Title: Homo sapiens KLK3 – Prostate-specific antigen [P07288]

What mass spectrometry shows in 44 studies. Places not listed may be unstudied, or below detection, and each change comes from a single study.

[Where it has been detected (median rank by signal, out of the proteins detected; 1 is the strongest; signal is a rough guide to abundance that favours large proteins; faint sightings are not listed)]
• semen — #3 of 720 (1 study)
• prostate — #16 of 2500 (5 studies, 8 to 43)
• seminal plasma — #9 of 140 (1 study)
• sperm — #130 of 2600 (7 studies, 1 to 890)
• prostate cancer organoids — #300 of 7100 (1 study)
• prostate tumor orthograft (Homo sapiens with Mus musculus) — #250 of 2700 (1 study)
• seminal vesicle — #290 of 1800 (1 study)
• urine — #200 of 700 (10 studies, middle half 120 to 240)
• prostate tumor xenograft — #440 of 1500 (1 study)
• uterine fluid — #570 of 2400 (1 study)
• LNCaP cells — #1100 of 5000 (8 studies, middle half 710 to 2400)

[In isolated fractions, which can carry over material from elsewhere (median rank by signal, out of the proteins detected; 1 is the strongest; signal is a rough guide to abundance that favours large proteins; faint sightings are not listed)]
• seminal plasma, extracellular vesicles — #6 of 2200 (1 study)
• urine, extracellular vesicles — #93 of 1700 (5 studies, 37 to 230)
• LNCaP cells, extracellular vesicles — #980 of 3800 (1 study)

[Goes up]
• 22Rv1 prostate cancer cells vs benign RWPE-1 cells, both in MEM, in human 22Rv1 prostate cancer cells vs human RWPE-1 benign prostate epithelial cells: quantified only in 22Rv1 (n=3)
• LNCaP prostate cancer cells vs benign RWPE-1 cells, both in MEM, in human LNCaP prostate cancer cells vs human RWPE-1 benign prostate epithelial cells: quantified only in LNCaP (n=3)
• 10 nM R1881 vs ethanol vehicle, in human LNCaP cells grown in charcoal-stripped serum medium: 7x (n=3)
• 1 nM R1881 for 14 h vs DMSO, in human VCaP prostate cancer cells after 2 days in hormone-deprived medium: 2.7x (n=3)
• 1 nM R1881 for 28 h vs DMSO, in human VCaP prostate cancer cells after 2 days in hormone-deprived medium: quantified only in R1881 28 h (n=3)
• osteoblastic vs osteolytic prostate cancer bone metastasis, in decalcified lumbar vertebral cancellous bone from human cadavers: 1.8x (n=14)

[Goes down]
• bicalutamide-resistant vs parental, in human LNCaP prostate cancer cells grown in 2D culture: quantified only in Parental 2D (n=3)
• apalutamide-resistant vs parental, in human LNCaP prostate cancer cells grown in 2D culture: quantified only in Parental 2D (n=3)
• bicalutamide-resistant vs parental, in human LNCaP prostate cancer cells grown as 3D organoids in matrix: quantified only in Parental 3D (n=4)
• apalutamide-resistant vs parental, in human LNCaP prostate cancer cells grown as 3D organoids in matrix: quantified only in Parental 3D (n=4)
• compound T (48 h) vs DMSO, in human LNCaP cells: 2.5x (n=3)
• olaparib plus abiraterone (24 h) vs untreated, in patient-derived organoids from metastatic prostate cancer (line B110L): 1.5x (n=2)
• castration-resistant LNCaP-AI vs hormone-naive LNCaP tumours, in orthotopic tumours from human LNCaP prostate cancer cells grown in the prostate of male nude mice: 5.7x (n=3)